## cavin2b Caveolae-associated protein 2b, Danio rerio

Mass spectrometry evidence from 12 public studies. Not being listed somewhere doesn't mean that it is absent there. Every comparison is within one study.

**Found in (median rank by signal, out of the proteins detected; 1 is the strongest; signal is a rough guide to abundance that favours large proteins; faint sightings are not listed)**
- atrium [#260 of 5300 (1 study)]
- ventricle [#290 of 5000 (1 study)]
- PAC2 cells [#570 of 6400 (1 study)]
- eye [#530 of 2700 (1 study)]
- heart [#350 of 1200 (1 study)]
- heart atrium [#300 of 830 (1 study)]
- heart ventricle [#250 of 440 (1 study)]
- endothelial cells [#730 of 2000 (1 study)]
- testis [#560 of 1100 (1 study)]
- liver [#1300 of 5200 (1 study)]
- sperm [#1300 of 4700 (1 study)]
- embryo [#1000 of 1500 (1 study)]

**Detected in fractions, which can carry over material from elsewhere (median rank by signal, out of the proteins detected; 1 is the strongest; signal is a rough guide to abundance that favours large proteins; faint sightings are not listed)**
- lens, nucleus [#370 of 1500 (1 study)]

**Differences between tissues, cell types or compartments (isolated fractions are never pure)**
- lens nucleus vs lens cortex [lens of adult wild-type AB zebrafish]: 2.6-fold higher (n=3)